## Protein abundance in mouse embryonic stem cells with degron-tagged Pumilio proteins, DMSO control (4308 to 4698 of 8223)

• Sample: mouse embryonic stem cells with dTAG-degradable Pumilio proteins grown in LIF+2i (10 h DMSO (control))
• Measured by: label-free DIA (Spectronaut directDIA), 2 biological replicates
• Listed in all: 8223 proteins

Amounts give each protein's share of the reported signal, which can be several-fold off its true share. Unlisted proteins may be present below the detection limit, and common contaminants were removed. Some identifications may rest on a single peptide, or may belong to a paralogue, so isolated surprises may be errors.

4308. Arhgef18 [Q6P9R4]: 25 ppm
4309. Slc17a9 [Q8VCL5]: 25 ppm
4310. Coq4 [Q8BGB8]: 25 ppm
4311. Galk2 [Q68FH4]: 25 ppm
4312. Ccnd3 [P30282]: 25 ppm
4313. Vipas39 [Q8BGQ1]: 25 ppm
4314. Six4 [Q61321]: 25 ppm
4315. Ubap1 [Q8BH48]: 25 ppm
4316. Egln1 [Q91YE3]: 25 ppm
4317. Golph3l [Q8R088]: 25 ppm
4318. Parvb [Q9ES46]: 25 ppm
4319. Hsf2bp [Q9D4G2]: 25 ppm
4320. Rab5b [P61021]: 25 ppm
4321. Rce1 [P57791]: 25 ppm
4322. Tmem30a [Q8VEK0]: 25 ppm
4323. Mastl [Q8C0P0]: 25 ppm
4324. Brpf1 [B2RRD7]: 25 ppm
4325. Ccnt2 [Q7TQK0]: 25 ppm
4326. As3mt [Q91WU5]: 25 ppm
4327. Sun2 [Q8BJS4]: 25 ppm
4328. Rad54l2 [Q99NG0]: 25 ppm
4329. Q8CDN1 (Uncharacterized protein C3orf20 homolog): 25 ppm
4330. Ufsp2 [Q99K23]: 25 ppm
4331. Taco1 [Q8K0Z7]: 25 ppm
4332. Steep1 [Q8VDP2]: 25 ppm
4333. Cryzl1 [Q921W4]: 25 ppm
4334. Ecsit [Q9QZH6]: 25 ppm
4335. Dsn1 [Q9CYC5]: 25 ppm
4336. Actr6 [Q9D864]: 25 ppm
4337. Tradd [Q3U0V2]: 25 ppm
4338. Def6 [Q8C2K1]: 25 ppm
4339. Pter [Q60866]: 25 ppm
4340. Q5EBG8 (Uncharacterized protein C1orf50 homolog): 25 ppm
4341. Mcrip1 [Q3UGS4]: 25 ppm
4342. Taf12 [Q8VE65]: 25 ppm
4343. Ankrd10 [Q99LW0]: 24 ppm
4344. Rbis [Q0VG62]: 24 ppm
4345. Clk1 [P22518]: 24 ppm
4346. Alg5 [Q9DB25]: 24 ppm
4347. Noa1 [Q9JJG9]: 24 ppm
4348. Inpp5d [Q9ES52]: 24 ppm
4349. Ube2e3 [P52483]: 24 ppm
4350. Fbxl19 [Q6PB97]: 24 ppm
4351. Cdk16 [Q04735]: 24 ppm
4352. Mccc2 [Q3ULD5]: 24 ppm
4353. Mtnd4 [P03911]: 24 ppm
4354. Laptm4a [Q60961]: 24 ppm
4355. Hikeshi [Q9DD02]: 24 ppm
4356. Fam118a [Q91YN1]: 24 ppm
4357. Mef2d [Q63943]: 24 ppm
4358. Akirin2 [B1AXD8]: 24 ppm
4359. Gpatch11 [Q3UFS4]: 24 ppm
4360. Dnajc19 [Q9CQV7]: 24 ppm
4361. Eif3j1 [Q3UGC7]: 24 ppm
4362. Rab12 [P35283]: 24 ppm
4363. Usp16 [Q99LG0]: 24 ppm
4364. Dock5 [B2RY04]: 24 ppm
4365. Taf1c [Q6PDZ2]: 24 ppm
4366. Smap2 [Q7TN29]: 24 ppm
4367. Ercc1 [P07903]: 24 ppm
4368. Rad54b [Q6PFE3]: 24 ppm
4369. Mrpl55 [Q9CZ83]: 24 ppm
4370. Zyg11b [Q3UFS0]: 24 ppm
4371. Usp36 [B1AQJ2]: 24 ppm
4372. Tlr13 [Q6R5N8]: 24 ppm
4373. Peg3 [Q3URU2]: 24 ppm
4374. Tmem120a [Q8C1E7]: 24 ppm
4375. Pigt [Q8BXQ2]: 24 ppm
4376. Pitpna [P53810]: 24 ppm
4377. Vars2 [Q3U2A8]: 24 ppm
4378. Npat [Q8BMA5]: 24 ppm
4379. Amfr [Q9R049]: 24 ppm
4380. Rpp25l [Q99JH1]: 24 ppm
4381. Phf10 [Q9D8M7]: 24 ppm
4382. Tollip [Q9QZ06]: 24 ppm
4383. Mier1 [Q5UAK0]: 24 ppm
4384. Map2k3 [O09110]: 24 ppm
4385. Gabpb1 [Q00420]: 24 ppm
4386. Clk3 [O35492]: 24 ppm
4387. Scd2 [P13011]: 24 ppm
4388. Tspan3 [Q9QY33]: 24 ppm
4389. Pard6g [Q9JK84]: 24 ppm
4390. Rnd3 [P61588]: 24 ppm
4391. Arid5b [Q8BM75]: 24 ppm
4392. Ep400 [Q8CHI8]: 24 ppm
4393. Taf1 [Q80UV9]: 24 ppm
4394. Mettl17 [Q3U2U7]: 24 ppm
4395. Myo6 [Q64331]: 24 ppm
4396. Ttf1 [Q62187]: 24 ppm
4397. Efr3a [Q8BG67]: 24 ppm
4398. Gon4l [Q9DB00]: 24 ppm
4399. Man1b1 [A2AJ15]: 24 ppm
4400. Trap1a [P19473]: 24 ppm
4401. Pphln1 [Q8K2H1]: 24 ppm
4402. Trappc6b [Q9D289]: 24 ppm
4403. Ppp1r14a [Q91VC7]: 24 ppm
4404. Ranbp17 [Q99NF8]: 24 ppm
4405. Cenpq [Q9CPQ5]: 24 ppm
4406. Enpp4 [Q8BTJ4]: 24 ppm
4407. Nudt14 [Q9D142]: 24 ppm
4408. Myo5a [Q99104]: 24 ppm
4409. Setx [A2AKX3]: 24 ppm
4410. Chm [Q9QXG2]: 24 ppm
4411. Dpcd [Q8BPA8]: 24 ppm
4412. Prxl2b [Q9DB60]: 24 ppm
4413. Fhl3 [Q9R059]: 24 ppm
4414. Abhd12 [Q99LR1]: 24 ppm
4415. Mrps14 [Q9CR88]: 24 ppm
4416. Chmp7 [Q8R1T1]: 24 ppm
4417. Camk1 [Q91YS8]: 24 ppm
4418. Foxred1 [Q3TQB2]: 24 ppm
4419. Tipin [Q91WA1]: 24 ppm
4420. Tp53bp2 [Q8CG79]: 24 ppm
4421. Tnks1bp1 [P58871]: 24 ppm
4422. Exoc1 [Q8R3S6]: 24 ppm
4423. Agpat1 [O35083]: 24 ppm
4424. Prr12 [E9PYL2]: 24 ppm
4425. Tjap1 [Q9DCD5]: 24 ppm
4426. Pacs1 [Q8K212]: 24 ppm
4427. Htt [P42859]: 24 ppm
4428. Palld [Q9ET54]: 24 ppm
4429. Usp38 [Q8BW70]: 24 ppm
4430. Magi1 [Q6RHR9]: 24 ppm
4431. Ripor1 [Q68FE6]: 24 ppm
4432. Zc2hc1a [Q8BJH1]: 24 ppm
4433. Mien1 [Q9CQ86]: 24 ppm
4434. Med27 [Q9DB40]: 24 ppm
4435. Kif14 [L0N7N1]: 24 ppm
4436. Cdc37l1 [Q9CZP7]: 24 ppm
4437. Cct6b [Q61390]: 24 ppm
4438. Lrrfip2 [Q91WK0]: 24 ppm
4439. Clcn3 [P51791]: 24 ppm
4440. Med16 [Q6PGF3]: 24 ppm
4441. Ppm1f [Q8CGA0]: 24 ppm
4442. Esyt2 [Q3TZZ7]: 24 ppm
4443. Pcyt1a [P49586]: 24 ppm
4444. Ank2 [Q8C8R3]: 24 ppm
4445. Tnip1 [Q9WUU8]: 24 ppm
4446. Ppox [P51175]: 24 ppm
4447. Arhgef2 [Q60875]: 23 ppm
4448. Polr2k [Q63871]: 23 ppm
4449. Spag9 [Q58A65]: 23 ppm
4450. Timm22 [Q9CQ85]: 23 ppm
4451. Naxd [Q9CZ42]: 23 ppm
4452. Arl6ip6 [Q8BH07]: 23 ppm
4453. Aagab [Q8R2R3]: 23 ppm
4454. Lmtk2 [Q3TYD6]: 23 ppm
4455. Cenpc [P49452]: 23 ppm
4456. Sfxn3 [Q91V61]: 23 ppm
4457. Trit1 [Q80UN9]: 23 ppm
4458. Mybl2 [P48972]: 23 ppm
4459. Sdr39u1 [Q5M8N4]: 23 ppm
4460. Map1a [Q9QYR6]: 23 ppm
4461. Man1a2 [P39098]: 23 ppm
4462. Hsd17b7 [O88736]: 23 ppm
4463. Zdbf2 [Q5SS00]: 23 ppm
4464. Mocs2 [Q9Z224]: 23 ppm
4465. Szrd1 [Q6NXN1]: 23 ppm
4466. Dcun1d1 [Q9QZ73]: 23 ppm
4467. Trim40 [Q3UWA4]: 23 ppm
4468. Vps39 [Q8R5L3]: 23 ppm
4469. Slit2 [Q9R1B9]: 23 ppm
4470. Smpdl3b [P58242]: 23 ppm
4471. Dnttip1 [Q99LB0]: 23 ppm
4472. Fhip2a [Q8CDM8]: 23 ppm
4473. Commd1 [Q8K4M5]: 23 ppm
4474. Rabgap1 [A2AWA9]: 23 ppm
4475. Haus1 [Q8BHX1]: 23 ppm
4476. Dsp [E9Q557]: 23 ppm
4477. Pan2 [Q8BGF7]: 23 ppm
4478. Rpap2 [Q8VC34]: 23 ppm
4479. Kin [Q8K339]: 23 ppm
4480. Dennd2b [Q924W7]: 23 ppm
4481. Abhd14b [Q8VCR7]: 23 ppm
4482. Suv39h2 [Q9EQQ0]: 23 ppm
4483. Ppfia2 [Q8BSS9]: 23 ppm
4484. Fbxo21 [Q8VDH1]: 23 ppm
4485. Sphk2 [Q9JIA7]: 23 ppm
4486. Vps26c [O35075]: 23 ppm
4487. Pgs1 [Q8BHF7]: 23 ppm
4488. Cep44 [Q5HZK1]: 23 ppm
4489. Atr [Q9JKK8]: 23 ppm
4490. Mcu [Q3UMR5]: 23 ppm
4491. Lin54 [Q571G4]: 23 ppm
4492. Cfap36 [Q8C6E0]: 23 ppm
4493. Rad17 [Q6NXW6]: 23 ppm
4494. Gstz1 [Q9WVL0]: 23 ppm
4495. Mtcl1 [Q3UHU5]: 23 ppm
4496. Q5XFZ0 (UPF0711 protein C18orf21 homolog): 23 ppm
4497. Cnn2 [Q08093]: 23 ppm
4498. Krt8 [P11679]: 23 ppm
4499. Hars2 [Q99KK9]: 23 ppm
4500. Elmo2 [Q8BHL5]: 23 ppm
4501. Capn7 [Q9R1S8]: 23 ppm
4502. Taf4b [G5E8Z2]: 23 ppm
4503. Cdk18 [Q04899]: 23 ppm
4504. Tubgcp4 [Q9D4F8]: 23 ppm
4505. Rfk [Q8CFV9]: 23 ppm
4506. Rbl1 [Q64701]: 23 ppm
4507. Tle2 [Q9WVB2]: 23 ppm
4508. Rnaset2a/Rnaset2b [C0HKG5]: 23 ppm
4509. Sdc4 [O35988]: 23 ppm
4510. Ssna1 [Q9JJ94]: 23 ppm
4511. Ccdc117 [Q6PB51]: 23 ppm
4512. Rheb [Q921J2]: 23 ppm
4513. Arfip2 [Q8K221]: 23 ppm
4514. Cetn2 [Q9R1K9]: 23 ppm
4515. M1ap [Q9Z0E1]: 23 ppm
4516. Amph [Q7TQF7]: 23 ppm
4517. Mzt1 [Q8BUR9]: 23 ppm
4518. Mis18bp1 [Q80WQ8]: 23 ppm
4519. Shq1 [Q7TMX5]: 23 ppm
4520. Ubr1 [O70481]: 23 ppm
4521. Mars2 [Q499X9]: 23 ppm
4522. Serpinb1a [Q9D154]: 23 ppm
4523. Foxk1 [P42128]: 23 ppm
4524. Nuf2 [Q99P69]: 23 ppm
4525. Shoc2 [O88520]: 23 ppm
4526. Mtss1 [Q8R1S4]: 23 ppm
4527. Talpid3 [E9PV87]: 23 ppm
4528. Tor1b [Q9ER41]: 23 ppm
4529. Abitram [Q80ZQ9]: 23 ppm
4530. Arhgap21 [Q6DFV3]: 23 ppm
4531. Drosha [Q5HZJ0]: 23 ppm
4532. Smim8 [Q9CQQ0]: 23 ppm
4533. Mul1 [Q8VCM5]: 23 ppm
4534. Fbxo38 [Q8BMI0]: 23 ppm
4535. Etnk1 [Q9D4V0]: 23 ppm
4536. Ing2 [Q9ESK4]: 23 ppm
4537. Mrpl49 [Q9CQ40]: 22 ppm
4538. Wdr83 [Q9DAJ4]: 22 ppm
4539. Dph2 [Q9CR25]: 22 ppm
4540. Sfrp1 [Q8C4U3]: 22 ppm
4541. Ppfibp1 [Q8C8U0]: 22 ppm
4542. Abcc5 [Q9R1X5]: 22 ppm
4543. Eps15 [P42567]: 22 ppm
4544. Mpg [Q04841]: 22 ppm
4545. Bin2 [D3Z6Q9]: 22 ppm
4546. Dhtkd1 [A2ATU0]: 22 ppm
4547. Kmt5c [Q6Q783]: 22 ppm
4548. Triobp [Q99KW3]: 22 ppm
4549. Med9 [Q8VCS6]: 22 ppm
4550. Med8 [Q9D7W5]: 22 ppm
4551. Fgf4 [P11403]: 22 ppm
4552. Gprc5a [Q8BHL4]: 22 ppm
4553. Ten1 [Q9D7K2]: 22 ppm
4554. Zfp42 [P22227]: 22 ppm
4555. Kif18b [Q6PFD6]: 22 ppm
4556. Phactr4 [Q501J7]: 22 ppm
4557. Tulp3 [O88413]: 22 ppm
4558. Fbxw8 [Q8BIA4]: 22 ppm
4559. Znf346 [Q9R0B7]: 22 ppm
4560. Tmem177 [Q8BPE4]: 22 ppm
4561. Vrk3 [Q8K3G5]: 22 ppm
4562. Pinx1 [Q9CZX5]: 22 ppm
4563. Mettl15 [Q9DCL4]: 22 ppm
4564. Clstn1 [Q9EPL2]: 22 ppm
4565. Cetn3 [O35648]: 22 ppm
4566. Trub1 [Q8C0D0]: 22 ppm
4567. Ice2 [Q3UZ18]: 22 ppm
4568. Rap2b [P61226]: 22 ppm
4569. Kifbp [Q6ZPU9]: 22 ppm
4570. Timmdc1 [Q8BUY5]: 22 ppm
4571. Supt7l [Q9CZV5]: 22 ppm
4572. Nkrf [Q8BY02]: 22 ppm
4573. Dcaf12 [Q8BGZ3]: 22 ppm
4574. Prps2 [Q9CS42]: 22 ppm
4575. Cystm1 [Q8K353]: 22 ppm
4576. Sec11c [Q9D8V7]: 22 ppm
4577. Mettl14 [Q3UIK4]: 22 ppm
4578. Relch [Q148V7]: 22 ppm
4579. Tlk1 [Q8C0V0]: 22 ppm
4580. Cenpe [Q6RT24]: 22 ppm
4581. Elof1 [P60003]: 22 ppm
4582. Cgn [P59242]: 22 ppm
4583. Btbd9 [Q8C726]: 22 ppm
4584. Xpo7 [Q9EPK7]: 22 ppm
4585. Rpl37 [Q9D823]: 22 ppm
4586. Hras [Q61411]: 22 ppm
4587. Pip4k2b [Q80XI4]: 22 ppm
4588. Dph7 [Q9CYU6]: 22 ppm
4589. Mtrf1l [Q8BJU9]: 22 ppm
4590. Zmym3 [Q9JLM4]: 22 ppm
4591. Jakmip1 [Q8BVL9]: 22 ppm
4592. Abhd4 [Q8VD66]: 22 ppm
4593. Cep120 [Q7TSG1]: 22 ppm
4594. Bckdk [O55028]: 22 ppm
4595. Pank1 [Q8K4K6]: 22 ppm
4596. Cenpu [Q8C4M7]: 22 ppm
4597. Syngr2 [O55101]: 22 ppm
4598. Map6 [Q7TSJ2]: 22 ppm
4599. Ggnbp2 [Q5SV77]: 22 ppm
4600. Flad1 [Q8R123]: 22 ppm
4601. Sfxn2 [Q925N2]: 22 ppm
4602. Slc20a1 [Q61609]: 22 ppm
4603. Uqcc6 [Q8BTC1]: 22 ppm
4604. Dock11 [A2AF47]: 22 ppm
4605. Ogfod1 [Q3U0K8]: 22 ppm
4606. Khdc4 [Q3TCX3]: 22 ppm
4607. Cast [P51125]: 22 ppm
4608. Ndufaf5 [A2APY7]: 22 ppm
4609. Mtrf1 [Q8K126]: 22 ppm
4610. Vps53 [Q8CCB4]: 22 ppm
4611. Arl15 [Q8BGR6]: 22 ppm
4612. Terf2 [O35144]: 22 ppm
4613. Med12 [A2AGH6]: 22 ppm
4614. Atrip [Q8BMG1]: 22 ppm
4615. Cntrl [A2AL36]: 22 ppm
4616. Tti2 [Q8BGV4]: 22 ppm
4617. Papss1 [Q60967]: 22 ppm
4618. Map7d3 [A2AEY4]: 22 ppm
4619. Aamdc [Q8R0P4]: 22 ppm
4620. Cul7 [Q8VE73]: 22 ppm
4621. Med24 [Q99K74]: 22 ppm
4622. Fzd7 [Q61090]: 22 ppm
4623. Fastkd2 [Q922E6]: 22 ppm
4624. Lsm5 [P62322]: 22 ppm
4625. Zdhhc13 [Q9CWU2]: 22 ppm
4626. Gemin6 [Q9CX53]: 22 ppm
4627. Ate1 [Q9Z2A5]: 21 ppm
4628. Bbx [Q8VBW5]: 21 ppm
4629. Resf1 [Q5DTW7]: 21 ppm
4630. Zfand2b [Q91X58]: 21 ppm
4631. Pard6b [Q9JK83]: 21 ppm
4632. Jagn1 [Q5XKN4]: 21 ppm
4633. Med15 [Q924H2]: 21 ppm
4634. Med22 [Q62276]: 21 ppm
4635. Aldh1l2 [Q8K009]: 21 ppm
4636. Lama1 [P19137]: 21 ppm
4637. Tmem256 [Q5F285]: 21 ppm
4638. Baiap2 [Q8BKX1]: 21 ppm
4639. Q8BGC1 (UPF0489 protein C5orf22 homolog): 21 ppm
4640. Alkbh7 [Q9D6Z0]: 21 ppm
4641. Acp2 [P24638]: 21 ppm
4642. Mecr [Q9DCS3]: 21 ppm
4643. Wdr37 [Q8CBE3]: 21 ppm
4644. Abhd16a [Q9Z1Q2]: 21 ppm
4645. Cyria [Q8BHZ0]: 21 ppm
4646. Araf [P04627]: 21 ppm
4647. Usp34 [Q6ZQ93]: 21 ppm
4648. Psen1 [P49769]: 21 ppm
4649. Ccdc90b [Q8C3X2]: 21 ppm
4650. Slc35a1 [Q61420]: 21 ppm
4651. Cst3 [P21460]: 21 ppm
4652. Rpp14 [Q9CQH8]: 21 ppm
4653. Wdfy1 [E9Q4P1]: 21 ppm
4654. Dapk3 [O54784]: 21 ppm
4655. Homer3 [Q99JP6]: 21 ppm
4656. Kansl3 [A2RSY1]: 21 ppm
4657. Phf20 [Q8BLG0]: 21 ppm
4658. Bard1 [O70445]: 21 ppm
4659. Cacul1 [Q8R0X2]: 21 ppm
4660. Carmil1 [Q6EDY6]: 21 ppm
4661. Tprg1l [Q9DBS2]: 21 ppm
4662. Xpo6 [Q924Z6]: 21 ppm
4663. Cep57 [Q8CEE0]: 21 ppm
4664. Usp33 [Q8R5K2]: 21 ppm
4665. Nkap [Q9D0F4]: 21 ppm
4666. Thg1l [Q9CY52]: 21 ppm
4667. Tmed4 [Q8R1V4]: 21 ppm
4668. Wrap53 [Q8VC51]: 21 ppm
4669. Ccdc59 [Q8R2N0]: 21 ppm
4670. Wwc1 [Q5SXA9]: 21 ppm
4671. Cep72 [Q9D3R3]: 21 ppm
4672. Tfe3 [Q64092]: 21 ppm
4673. Vwa8 [Q8CC88]: 21 ppm
4674. Dvl3 [Q61062]: 21 ppm
4675. Sdf2 [Q9DCT5]: 21 ppm
4676. Mbnl2 [Q8C181]: 21 ppm
4677. Mrpl51 [Q9CPY1]: 21 ppm
4678. Naa38 [Q9D2U5]: 21 ppm
4679. Chd7 [A2AJK6]: 21 ppm
4680. Rab3a [P63011]: 21 ppm
4681. Asap1 [Q9QWY8]: 21 ppm
4682. Slc30a1 [Q60738]: 21 ppm
4683. Alg6 [Q3TAE8]: 21 ppm
4684. Wac [Q924H7]: 21 ppm
4685. Ccdc154 [Q6RUT8]: 21 ppm
4686. Rhoc [Q62159]: 21 ppm
4687. Ca8 [P28651]: 21 ppm
4688. C3 [P01027]: 21 ppm
4689. Arnt [P53762]: 21 ppm
4690. Gatb [Q99JT1]: 21 ppm
4691. Snupn [Q80W37]: 21 ppm
4692. Leprot [O89013]: 21 ppm
4693. Dab2ip [Q3UHC7]: 21 ppm
4694. Tbc1d10a [P58802]: 21 ppm
4695. Mtnd1 [P03888]: 21 ppm
4696. Acsf3 [Q3URE1]: 21 ppm
4697. Sephs2 [P97364]: 21 ppm
4698. Nek3 [Q9R0A5]: 21 ppm